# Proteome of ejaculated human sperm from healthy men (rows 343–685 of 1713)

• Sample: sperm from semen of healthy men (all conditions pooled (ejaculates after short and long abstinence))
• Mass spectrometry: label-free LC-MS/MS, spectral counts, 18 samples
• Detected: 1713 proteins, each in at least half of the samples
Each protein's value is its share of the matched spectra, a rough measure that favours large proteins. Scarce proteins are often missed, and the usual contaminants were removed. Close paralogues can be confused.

• PSMD11 26S proteasome non-ATPase regulatory subunit 11	0.066%, found in 15 of 18
• COX4I1 Cytochrome c oxidase subunit 4 isoform 1, mitochondrial	0.066%, found in 16 of 18
• ACRV1 Acrosomal protein SP-10	0.065%, found in 13 of 18
• PRDX2 Peroxiredoxin-2	0.065%, found in 13 of 18
• ACADM Medium-chain specific acyl-CoA dehydrogenase, mitochondrial	0.065%, found in 16 of 18
• PPP1R7 Protein phosphatase 1 regulatory subunit 7	0.065%, found in 15 of 18
• MUC6 Mucin-6	0.065%, found in 15 of 18
• GSTP1 Glutathione S-transferase P	0.065%, found in 14 of 18
• PDIA6 Protein disulfide-isomerase A6	0.065%, found in 16 of 18
• ACSBG2 Long-chain-fatty-acid--CoA ligase ACSBG2	0.065%, found in 16 of 18
• MDH1 Malate dehydrogenase, cytoplasmic	0.065%
• GSS Glutathione synthetase	0.065%, found in 16 of 18
• CFAP52 Cilia- and flagella-associated protein 52	0.065%
• RPS6KA3 Ribosomal protein S6 kinase alpha-3	0.065%, found in 16 of 18
• QRICH2 Glutamine-rich protein 2	0.065%, found in 17 of 18
• SKIC2 Superkiller complex protein 2	0.064%, found in 16 of 18
• VAPA Vesicle-associated membrane protein-associated protein A	0.064%, found in 13 of 18
• CLMN Calmin	0.063%, found in 16 of 18
• GLOD4 Glyoxalase domain-containing protein 4	0.063%, found in 16 of 18
• GOT2 Aspartate aminotransferase, mitochondrial	0.063%, found in 15 of 18
• CAD Multifunctional protein CAD	0.063%, found in 16 of 18
• ARCN1 Coatomer subunit delta	0.063%, found in 14 of 18
• PRMT5 Protein arginine N-methyltransferase 5	0.063%, found in 16 of 18
• PSMA4 Proteasome subunit alpha type-4	0.063%, found in 15 of 18
• RNF213 E3 ubiquitin-protein ligase RNF213	0.063%, found in 16 of 18
• MENT Protein MENT	0.063%, found in 13 of 18
• GARS1 Glycine--tRNA ligase	0.063%, found in 17 of 18
• TEKT1 Tektin-1	0.063%, found in 15 of 18
• PFN1 Profilin-1	0.063%, found in 12 of 18
• DCTN2 Dynactin subunit 2	0.063%, found in 16 of 18
• CFAP43 Cilia- and flagella-associated protein 43	0.063%, found in 17 of 18
• PSMD12 26S proteasome non-ATPase regulatory subunit 12	0.063%, found in 14 of 18
• PRKAR1A cAMP-dependent protein kinase type I-alpha regulatory subunit	0.062%, found in 15 of 18
• POR NADPH--cytochrome P450 reductase	0.062%, found in 16 of 18
• SEPTIN7 Septin-7	0.062%, found in 17 of 18
• GPD1L Glycerol-3-phosphate dehydrogenase 1-like protein	0.061%, found in 17 of 18
• RRBP1 Ribosome-binding protein 1	0.061%, found in 16 of 18
• STAT1 Signal transducer and activator of transcription 1-alpha/beta	0.061%, found in 14 of 18
• YARS1 Tyrosine--tRNA ligase, cytoplasmic	0.061%, found in 15 of 18
• DNAI1 Dynein axonemal intermediate chain 1	0.061%, found in 15 of 18
• COPB2 Coatomer subunit beta'	0.061%, found in 17 of 18
• CA2 Carbonic anhydrase 2	0.061%, found in 16 of 18
• TSNAX Translin-associated protein X	0.06%, found in 16 of 18
• UGGT1 UDP-glucose:glycoprotein glucosyltransferase 1	0.06%, found in 17 of 18
• TBCD Tubulin-specific chaperone D	0.06%, found in 14 of 18
• NEDD4L E3 ubiquitin-protein ligase NEDD4-like	0.06%
• RNPEP Aminopeptidase B	0.06%, found in 13 of 18
• CFAP210 Cilia- and flagella- associated protein 210	0.06%
• VPS35 Vacuolar protein sorting-associated protein 35	0.06%, found in 16 of 18
• CRISP2 Cysteine-rich secretory protein 2	0.06%, found in 14 of 18
• ERLIN2 Erlin-2	0.06%, found in 17 of 18
• ACADVL Very long-chain specific acyl-CoA dehydrogenase, mitochondrial	0.06%, found in 15 of 18
• CAST Calpastatin	0.06%, found in 17 of 18
• S100A9 Protein S100-A9	0.06%, found in 13 of 18
• PFKM ATP-dependent 6-phosphofructokinase, muscle type	0.06%, found in 16 of 18
• IDE Insulin-degrading enzyme	0.059%, found in 14 of 18
• G6PD Glucose-6-phosphate 1-dehydrogenase	0.059%, found in 16 of 18
• PRPS2 Ribose-phosphate pyrophosphokinase 2	0.059%, found in 13 of 18
• UGDH UDP-glucose 6-dehydrogenase	0.059%, found in 14 of 18
• CAPN1 Calpain-1 catalytic subunit	0.059%, found in 17 of 18
• FOLH1 Glutamate carboxypeptidase 2	0.058%, found in 16 of 18
• KIF13B Kinesin-like protein KIF13B	0.058%, found in 15 of 18
• LZTFL1 Leucine zipper transcription factor-like protein 1	0.058%, found in 16 of 18
• NT5C1B Cytosolic 5'-nucleotidase 1B	0.058%, found in 14 of 18
• TAGLN2 Transgelin-2	0.058%, found in 16 of 18
• SEPTIN4 Septin-4	0.058%
• TBC1D4 TBC1 domain family member 4	0.058%, found in 16 of 18
• TARS1 Threonine--tRNA ligase 1, cytoplasmic	0.058%
• RAE1 mRNA export factor RAE1	0.058%, found in 16 of 18
• HDDC2 5'-deoxynucleotidase HDDC2	0.057%, found in 15 of 18
• NIBAN1 Protein Niban 1	0.057%, found in 15 of 18
• CSDE1 Cold shock domain-containing protein E1	0.057%, found in 16 of 18
• DNAJA2 DnaJ homolog subfamily A member 2	0.057%, found in 15 of 18
• PSMD13 26S proteasome non-ATPase regulatory subunit 13	0.057%, found in 15 of 18
• CDC42BPB Serine/threonine-protein kinase MRCK beta	0.056%
• STAT3 Signal transducer and activator of transcription 3	0.056%, found in 16 of 18
• CYCS Cytochrome c	0.056%, found in 15 of 18
• MYO5B Unconventional myosin-Vb	0.056%
• SOD1 Superoxide dismutase [Cu-Zn]	0.056%, found in 16 of 18
• ALDH7A1 Alpha-aminoadipic semialdehyde dehydrogenase	0.056%, found in 17 of 18
• USO1 General vesicular transport factor p115	0.056%, found in 16 of 18
• SARS1 Serine--tRNA ligase, cytoplasmic	0.056%, found in 15 of 18
• MTHFD1 C-1-tetrahydrofolate synthase, cytoplasmic	0.056%, found in 16 of 18
• HNRNPM Heterogeneous nuclear ribonucleoprotein M	0.056%
• ATP6V1A V-type proton ATPase catalytic subunit A	0.056%, found in 16 of 18
• APEH Acylamino-acid-releasing enzyme	0.056%, found in 14 of 18
• TPM4 Tropomyosin alpha-4 chain	0.056%, found in 15 of 18
• RGS22 Regulator of G-protein signaling 22	0.056%, found in 17 of 18
• PA2G4 Proliferation-associated protein 2G4	0.056%, found in 16 of 18
• PSMA1 Proteasome subunit alpha type-1	0.056%, found in 16 of 18
• GARIN5B Golgi-associated RAB2 interactor protein 5B	0.056%, found in 15 of 18
• MAP2K2 Dual specificity mitogen-activated protein kinase kinase 2	0.055%, found in 14 of 18
• GART Trifunctional purine biosynthetic protein adenosine-3	0.055%, found in 17 of 18
• CKAP5 Cytoskeleton-associated protein 5	0.055%, found in 15 of 18
• PLEC Plectin	0.055%
• AOX1 Aldehyde oxidase	0.055%, found in 16 of 18
• APCS Serum amyloid P-component	0.055%, found in 12 of 18
• DCXR L-xylulose reductase	0.055%, found in 16 of 18
• SLC25A5 ADP/ATP translocase 2	0.055%
• RSPH6A Radial spoke head protein 6 homolog A	0.055%, found in 15 of 18
• CRAT Carnitine O-acetyltransferase	0.054%, found in 15 of 18
• DYNLL2 Dynein light chain 2, cytoplasmic	0.054%, found in 12 of 18
• EIF3CL Eukaryotic translation initiation factor 3 subunit C-like protein	0.054%, found in 17 of 18
• PSMA6 Proteasome subunit alpha type-6	0.054%, found in 16 of 18
• SPATA6 Spermatogenesis-associated protein 6	0.054%, found in 15 of 18
• SPMIP4 Sperm-associated microtubule inner protein 4	0.054%, found in 16 of 18
• CFAP44 Cilia- and flagella-associated protein 44	0.054%, found in 17 of 18
• ATIC Bifunctional purine biosynthesis protein ATIC	0.054%, found in 15 of 18
• AK9 Adenylate kinase 9	0.054%, found in 17 of 18
• PPM1A Protein phosphatase 1A	0.054%, found in 16 of 18
• ACTR3 Actin-related protein 3	0.054%, found in 14 of 18
• IMPDH2 Inosine-5'-monophosphate dehydrogenase 2	0.054%, found in 12 of 18
• NRDC Nardilysin	0.054%, found in 16 of 18
• NARS1 Asparagine--tRNA ligase, cytoplasmic	0.054%, found in 15 of 18
• ETFA Electron transfer flavoprotein subunit alpha, mitochondrial	0.054%, found in 14 of 18
• SMS Spermine synthase	0.054%, found in 14 of 18
• LTA4H Leukotriene A-4 hydrolase	0.053%, found in 15 of 18
• TUFM Elongation factor Tu, mitochondrial	0.053%, found in 14 of 18
• PRDX5 Peroxiredoxin-5, mitochondrial	0.053%, found in 13 of 18
• AK1 Adenylate kinase isoenzyme 1	0.053%, found in 13 of 18
• CSNK2A1 Casein kinase II subunit alpha	0.053%, found in 16 of 18
• NUP210 Nuclear pore membrane glycoprotein 210	0.052%, found in 16 of 18
• LONP1 Lon protease homolog, mitochondrial	0.052%, found in 16 of 18
• ANXA4 Annexin A4	0.052%, found in 13 of 18
• HSD17B4 Peroxisomal multifunctional enzyme type 2	0.052%, found in 16 of 18
• SUCLA2 Succinate--CoA ligase [ADP-forming] subunit beta, mitochondrial	0.052%, found in 15 of 18
• RACK1 Small ribosomal subunit protein RACK1	0.052%, found in 13 of 18
• PEBP1 Phosphatidylethanolamine-binding protein 1	0.052%, found in 14 of 18
• NUDC Nuclear migration protein nudC	0.052%, found in 13 of 18
• PSAP Prosaposin	0.052%, found in 14 of 18
• ACTL7A Actin-like protein 7A	0.052%, found in 13 of 18
• TCP11 T-complex protein 11 homolog	0.052%, found in 17 of 18
• FKBP5 Peptidyl-prolyl cis-trans isomerase FKBP5	0.052%, found in 16 of 18
• FBP1 Fructose-1,6-bisphosphatase 1	0.052%, found in 13 of 18
• GDI1 Rab GDP dissociation inhibitor alpha	0.052%, found in 14 of 18
• SEPTIN10 Septin-10	0.052%, found in 16 of 18
• PSMD6 26S proteasome non-ATPase regulatory subunit 6	0.051%, found in 13 of 18
• GK Glycerol kinase	0.051%, found in 15 of 18
• CAPN2 Calpain-2 catalytic subunit	0.051%, found in 16 of 18
• ACADS Short-chain specific acyl-CoA dehydrogenase, mitochondrial	0.051%, found in 15 of 18
• GGH Gamma-glutamyl hydrolase	0.051%, found in 17 of 18
• MROH1 Maestro heat-like repeat-containing protein family member 1	0.051%, found in 16 of 18
• AIFM1 Apoptosis-inducing factor 1, mitochondrial	0.051%, found in 13 of 18
• RSPH9 Radial spoke head protein 9 homolog	0.051%, found in 17 of 18
• ATP5PO ATP synthase peripheral stalk subunit OSCP, mitochondrial	0.051%, found in 14 of 18
• ALMS1 Centrosome-associated protein ALMS1	0.051%, found in 16 of 18
• CPVL Probable serine carboxypeptidase CPVL	0.051%, found in 16 of 18
• VCL Vinculin	0.051%, found in 15 of 18
• LMAN1 Protein ERGIC-53	0.051%, found in 15 of 18
• ME2 NAD-dependent malic enzyme, mitochondrial	0.051%, found in 14 of 18
• STXBP2 Syntaxin-binding protein 2	0.051%, found in 16 of 18
• ECHS1 Enoyl-CoA hydratase, mitochondrial	0.05%, found in 15 of 18
• PREP Prolyl endopeptidase	0.05%, found in 16 of 18
• ARMC3 Armadillo repeat-containing protein 3	0.05%, found in 16 of 18
• PCBP1 Poly(rC)-binding protein 1	0.05%, found in 16 of 18
• DDX3X ATP-dependent RNA helicase DDX3X	0.05%, found in 15 of 18
• GSR Glutathione reductase, mitochondrial	0.05%, found in 15 of 18
• UNC45A Protein unc-45 homolog A	0.05%, found in 15 of 18
• SH3GLB1 Endophilin-B1	0.05%, found in 16 of 18
• CCDC39 Coiled-coil domain-containing protein 39	0.05%, found in 15 of 18
• CFAP53 Cilia- and flagella-associated protein 53	0.049%, found in 13 of 18
• RAD23B UV excision repair protein RAD23 homolog B	0.049%, found in 14 of 18
• CLIC1 Chloride intracellular channel protein 1	0.049%, found in 15 of 18
• ACTRT2 Actin-related protein T2	0.049%, found in 17 of 18
• MANF Mesencephalic astrocyte-derived neurotrophic factor	0.049%, found in 14 of 18
• ATP1A1 Sodium/potassium-transporting ATPase subunit alpha-1	0.049%, found in 16 of 18
• VIM Vimentin	0.049%, found in 15 of 18
• TSN Translin	0.049%, found in 15 of 18
• EML2 Echinoderm microtubule-associated protein-like 2	0.049%, found in 15 of 18
• CORO1B Coronin-1B	0.049%, found in 15 of 18
• CTSD Cathepsin D	0.049%, found in 14 of 18
• ALDH1A1 Aldehyde dehydrogenase 1A1	0.049%, found in 14 of 18
• BAG5 BAG family molecular chaperone regulator 5	0.049%, found in 13 of 18
• IRGC Interferon-inducible GTPase 5	0.049%, found in 14 of 18
• ASAH1 Acid ceramidase	0.049%, found in 16 of 18
• SLC25A3 Solute carrier family 25 member 3	0.048%, found in 15 of 18
• COPS4 COP9 signalosome complex subunit 4	0.048%, found in 14 of 18
• MYO5A Unconventional myosin-Va	0.048%, found in 17 of 18
• AK8 Adenylate kinase 8	0.048%, found in 13 of 18
• SSBP1 Single-stranded DNA-binding protein, mitochondrial	0.048%, found in 12 of 18
• RPL4 Large ribosomal subunit protein uL4	0.048%, found in 14 of 18
• CPZ Carboxypeptidase Z	0.048%, found in 14 of 18
• TALDO1 Transaldolase	0.048%, found in 16 of 18
• CCDC40 Coiled-coil domain-containing protein 40	0.048%, found in 15 of 18
• HADH Hydroxyacyl-coenzyme A dehydrogenase, mitochondrial	0.048%, found in 13 of 18
• HSPE1 10 kDa heat shock protein, mitochondrial	0.048%, found in 13 of 18
• AARSD1 Alanyl-tRNA editing protein Aarsd1	0.047%, found in 13 of 18
• ENOSF1 Mitochondrial enolase superfamily member 1	0.047%, found in 16 of 18
• ATP2A2 Sarcoplasmic/endoplasmic reticulum calcium ATPase 2	0.047%, found in 16 of 18
• TKT Transketolase	0.047%, found in 15 of 18
• ANXA11 Annexin A11	0.047%
• FAAH Fatty-acid amide hydrolase 1	0.047%, found in 17 of 18
• SNX9 Sorting nexin-9	0.047%, found in 16 of 18
• NGLY1 Peptide-N(4)-(N-acetyl-beta-glucosaminyl)asparagine amidase	0.047%, found in 15 of 18
• APPL2 DCC-interacting protein 13-beta	0.047%, found in 16 of 18
• SPACA1 Sperm acrosome membrane-associated protein 1	0.047%, found in 13 of 18
• OLFM4 Olfactomedin-4	0.047%, found in 15 of 18
• AP1G1 AP-1 complex subunit gamma-1	0.047%, found in 14 of 18
• NUP54 Nucleoporin p54	0.047%, found in 15 of 18
• NUP188 Nucleoporin NUP188	0.047%, found in 14 of 18
• ACAA2 3-ketoacyl-CoA thiolase, mitochondrial	0.047%, found in 15 of 18
• FAF1 FAS-associated factor 1	0.047%, found in 15 of 18
• BAG6 Large proline-rich protein BAG6	0.047%, found in 14 of 18
• ZZEF1 Zinc finger ZZ-type and EF-hand domain-containing protein 1	0.047%, found in 16 of 18
• PCMT1 Protein-L-isoaspartate(D-aspartate) O-methyltransferase	0.047%, found in 15 of 18
• MYL12A Myosin regulatory light chain 12A	0.047%, found in 13 of 18
• CCDC81 Coiled-coil domain-containing protein 81	0.046%, found in 15 of 18
• MYO1E Unconventional myosin-Ie	0.046%, found in 13 of 18
• GARIN4 Golgi-associated RAB2 interactor protein 4	0.046%, found in 15 of 18
• MAN2C1 Alpha-mannosidase 2C1	0.046%, found in 13 of 18
• SPAG6 Sperm-associated antigen 6	0.046%, found in 14 of 18
• FARSB Phenylalanine--tRNA ligase beta subunit	0.046%, found in 15 of 18
• DPP3 Dipeptidyl peptidase 3	0.046%, found in 14 of 18
• TRIM36 E3 ubiquitin-protein ligase TRIM36	0.046%, found in 14 of 18
• NAPA Alpha-soluble NSF attachment protein	0.046%, found in 14 of 18
• CCIN Calicin	0.046%, found in 14 of 18
• HIP1 Huntingtin-interacting protein 1	0.045%, found in 15 of 18
• BPNT1 3'(2'),5'-bisphosphate nucleotidase 1	0.045%, found in 16 of 18
• DNPEP Aspartyl aminopeptidase	0.045%, found in 14 of 18
• PHB2 Prohibitin-2	0.045%, found in 14 of 18
• UQCRC2 Cytochrome b-c1 complex subunit 2, mitochondrial	0.045%, found in 15 of 18
• TJP2 Tight junction protein 2	0.045%, found in 16 of 18
• LMAN2 Vesicular integral-membrane protein VIP36	0.045%, found in 14 of 18
• SPAG17 Sperm-associated antigen 17	0.045%, found in 15 of 18
• LDHA L-lactate dehydrogenase A chain	0.045%, found in 16 of 18
• CTTN Src substrate cortactin	0.045%, found in 15 of 18
• EFCAB5 EF-hand calcium-binding domain-containing protein 5	0.045%, found in 16 of 18
• EIF5B Eukaryotic translation initiation factor 5B	0.045%, found in 15 of 18
• PPP2CB Serine/threonine-protein phosphatase 2A catalytic subunit beta isoform	0.045%, found in 14 of 18
• CAMP Cathelicidin antimicrobial peptide	0.045%, found in 11 of 18
• WFDC8 WAP four-disulfide core domain protein 8	0.045%, found in 15 of 18
• GAA Lysosomal alpha-glucosidase	0.045%, found in 15 of 18
• PSMA3 Proteasome subunit alpha type-3	0.045%, found in 13 of 18
• PDHB Pyruvate dehydrogenase E1 component subunit beta, mitochondrial	0.045%, found in 12 of 18
• OSBP Oxysterol-binding protein 1	0.045%, found in 14 of 18
• RPS3 Small ribosomal subunit protein uS3	0.045%, found in 15 of 18
• EFHB EF-hand domain-containing family member B	0.045%, found in 16 of 18
• PSMA7 Proteasome subunit alpha type-7	0.045%, found in 13 of 18
• DIAPH1 Protein diaphanous homolog 1	0.045%, found in 17 of 18
• STAT5B Signal transducer and activator of transcription 5B	0.045%, found in 15 of 18
• SLC25A19 Mitochondrial thiamine pyrophosphate carrier	0.045%, found in 14 of 18
• PSMB6 Proteasome subunit beta type-6	0.044%, found in 11 of 18
• SDHB Succinate dehydrogenase [ubiquinone] iron-sulfur subunit, mitochondrial	0.044%, found in 14 of 18
• AKR7A2 Aflatoxin B1 aldehyde reductase member 2	0.044%, found in 14 of 18
• ERP29 Endoplasmic reticulum resident protein 29	0.043%, found in 16 of 18
• CRYM Ketimine reductase mu-crystallin	0.043%, found in 15 of 18
• DSTN Destrin	0.043%, found in 15 of 18
• RPL3 Large ribosomal subunit protein uL3	0.043%, found in 14 of 18
• PSME1 Proteasome activator complex subunit 1	0.043%, found in 16 of 18
• CTNNB1 Catenin beta-1	0.043%, found in 15 of 18
• PCYT2 Ethanolamine-phosphate cytidylyltransferase	0.043%, found in 15 of 18
• ANXA7 Annexin A7	0.043%, found in 16 of 18
• DSP Desmoplakin	0.043%, found in 17 of 18
• TOMM34 Mitochondrial import receptor subunit TOM34	0.043%, found in 15 of 18
• ALOX15B Polyunsaturated fatty acid lipoxygenase ALOX15B	0.043%, found in 12 of 18
• GSTO1 Glutathione S-transferase omega-1	0.043%, found in 10 of 18
• CAMK2D Calcium/calmodulin-dependent protein kinase type II subunit delta	0.043%, found in 13 of 18
• GLB1L Beta-galactosidase-1-like protein	0.043%, found in 15 of 18
• ACTL9 Actin-like protein 9	0.043%, found in 11 of 18
• GBF1 Golgi-specific brefeldin A-resistance guanine nucleotide exchange factor 1	0.043%, found in 14 of 18
• LDHAL6B L-lactate dehydrogenase A-like 6B	0.043%, found in 12 of 18
• ST13P5 Putative protein FAM10A5	0.042%, found in 14 of 18
• MPST 3-mercaptopyruvate sulfurtransferase	0.042%, found in 13 of 18
• CUL4A Cullin-4A	0.041%, found in 15 of 18
• ECI2 Enoyl-CoA delta isomerase 2	0.041%, found in 13 of 18
• FABP5 Fatty acid-binding protein 5	0.041%, found in 13 of 18
• PTGR1 Prostaglandin reductase 1	0.041%, found in 13 of 18
• HSD17B10 3-hydroxyacyl-CoA dehydrogenase type-2	0.041%, found in 13 of 18
• PPIB Peptidyl-prolyl cis-trans isomerase B	0.041%, found in 12 of 18
• MSN Moesin	0.041%, found in 17 of 18
• TPT1 Translationally-controlled tumor protein	0.041%, found in 12 of 18
• PITPNA Phosphatidylinositol transfer protein alpha isoform	0.041%, found in 13 of 18
• TAOK3 Serine/threonine-protein kinase TAO3	0.041%, found in 14 of 18
• TSSK2 Testis-specific serine/threonine-protein kinase 2	0.041%, found in 14 of 18
• DDAH1 N(G),N(G)-dimethylarginine dimethylaminohydrolase 1	0.041%, found in 13 of 18
• ACTR1A Alpha-centractin	0.041%, found in 11 of 18
• ATXN10 Ataxin-10	0.041%, found in 13 of 18
• OXSR1 Serine/threonine-protein kinase OSR1	0.041%, found in 15 of 18
• ARHGDIA Rho GDP-dissociation inhibitor 1	0.041%, found in 10 of 18
• RPS10 Small ribosomal subunit protein eS10	0.041%, found in 12 of 18
• PSME2 Proteasome activator complex subunit 2	0.041%, found in 14 of 18
• LACTB2 Endoribonuclease LACTB2	0.041%, found in 14 of 18
• GSTCD Glutathione S-transferase C-terminal domain-containing protein	0.041%, found in 14 of 18
• YWHAG 14-3-3 protein gamma	0.041%, found in 13 of 18
• PSMD5 26S proteasome non-ATPase regulatory subunit 5	0.041%, found in 12 of 18
• NUP98 Nuclear pore complex protein Nup98-Nup96	0.041%, found in 16 of 18
• TXNDC2 Thioredoxin domain-containing protein 2	0.041%, found in 13 of 18
• FAM120A Constitutive coactivator of PPAR-gamma-like protein 1	0.041%, found in 16 of 18
• NHLRC2 NHL repeat-containing protein 2	0.041%, found in 12 of 18
• HAGH Hydroxyacylglutathione hydrolase, mitochondrial	0.041%, found in 11 of 18
• AGR2 Anterior gradient protein 2 homolog	0.041%, found in 13 of 18
• SCCPDH Saccharopine dehydrogenase-like oxidoreductase	0.041%, found in 13 of 18
• TBL2 Transducin beta-like protein 2	0.04%, found in 15 of 18
• KRT18 Keratin, type I cytoskeletal 18	0.04%, found in 17 of 18
• ECH1 Delta(3,5)-Delta(2,4)-dienoyl-CoA isomerase, mitochondrial	0.04%, found in 12 of 18
• CFAP77 Cilia- and flagella-associated protein 77	0.04%, found in 14 of 18
• MYG1 MYG1 exonuclease	0.039%, found in 16 of 18
• ASS1 Argininosuccinate synthase	0.039%, found in 13 of 18
• LDHB L-lactate dehydrogenase B chain	0.039%, found in 13 of 18
• CRYAB Alpha-crystallin B chain	0.039%, found in 12 of 18
• CTPS2 CTP synthase 2	0.039%, found in 15 of 18
• CKAP4 Cytoskeleton-associated protein 4	0.039%, found in 14 of 18
• DNAJB13 DnaJ homolog subfamily B member 13	0.039%, found in 13 of 18
• PSMA2 Proteasome subunit alpha type-2	0.039%, found in 12 of 18
• PFKFB2 6-phosphofructo-2-kinase/fructose-2,6-bisphosphatase 2	0.039%, found in 15 of 18
• PPEF1 Serine/threonine-protein phosphatase with EF-hands 1	0.039%, found in 13 of 18
• IDH3A Isocitrate dehydrogenase [NAD] subunit alpha, mitochondrial	0.039%, found in 16 of 18
• ATP5PD ATP synthase peripheral stalk subunit d, mitochondrial	0.039%, found in 14 of 18
• DNAJA1 DnaJ homolog subfamily A member 1	0.039%, found in 14 of 18
• LYZL4 Lysozyme-like protein 4	0.039%, found in 13 of 18
• AP2A2 AP-2 complex subunit alpha-2	0.039%, found in 14 of 18
• ATP5F1C ATP synthase F(1) complex subunit gamma, mitochondrial	0.039%, found in 11 of 18
• SPAG9 C-Jun-amino-terminal kinase-interacting protein 4	0.039%, found in 12 of 18
• RPS3A Small ribosomal subunit protein eS1	0.039%, found in 12 of 18
• ADRM1 Proteasomal ubiquitin receptor ADRM1	0.039%, found in 14 of 18
• ADSS2 Adenylosuccinate synthetase isozyme 2	0.039%, found in 14 of 18
• UNC13B Protein unc-13 homolog B	0.038%, found in 14 of 18
• MROH2B Maestro heat-like repeat-containing protein family member 2B	0.038%, found in 15 of 18
• CD2AP CD2-associated protein	0.038%, found in 17 of 18
• RPS2 Small ribosomal subunit protein uS5	0.038%, found in 12 of 18
• CD38 ADP-ribosyl cyclase/cyclic ADP-ribose hydrolase 1	0.038%, found in 15 of 18
• DPCD Protein DPCD	0.038%, found in 13 of 18
• CRYL1 Lambda-crystallin homolog	0.038%, found in 15 of 18
• UCHL3 Ubiquitin carboxyl-terminal hydrolase isozyme L3	0.037%, found in 12 of 18
• THOP1 Thimet oligopeptidase	0.037%, found in 13 of 18
• HOOK1 Protein Hook homolog 1	0.037%, found in 17 of 18
• RABGGTA Geranylgeranyl transferase type-2 subunit alpha	0.037%, found in 14 of 18
• RPS4X Small ribosomal subunit protein eS4, X isoform	0.037%, found in 12 of 18
• LPL Lipoprotein lipase	0.037%, found in 14 of 18
• USP47 Ubiquitin carboxyl-terminal hydrolase 47	0.037%, found in 14 of 18
• PPME1 Protein phosphatase methylesterase 1	0.037%, found in 14 of 18
• EIF3B Eukaryotic translation initiation factor 3 subunit B	0.037%, found in 17 of 18
• PPP6C Serine/threonine-protein phosphatase 6 catalytic subunit	0.037%, found in 13 of 18
• CD177 CD177 antigen	0.037%, found in 12 of 18
• PLAA Phospholipase A-2-activating protein	0.037%, found in 13 of 18
• BCAP31 B-cell receptor-associated protein 31	0.037%, found in 13 of 18
• TSKS Testis-specific serine kinase substrate	0.037%, found in 15 of 18
• PTPA Serine/threonine-protein phosphatase 2A activator	0.037%, found in 13 of 18
• PGM1 Phosphoglucomutase-1	0.036%, found in 14 of 18
• YWHAB 14-3-3 protein beta/alpha	0.036%, found in 12 of 18
• ALAD Delta-aminolevulinic acid dehydratase	0.036%, found in 12 of 18
• SRP68 Signal recognition particle subunit SRP68	0.036%, found in 14 of 18
• SPEF2 Sperm flagellar protein 2	0.036%, found in 13 of 18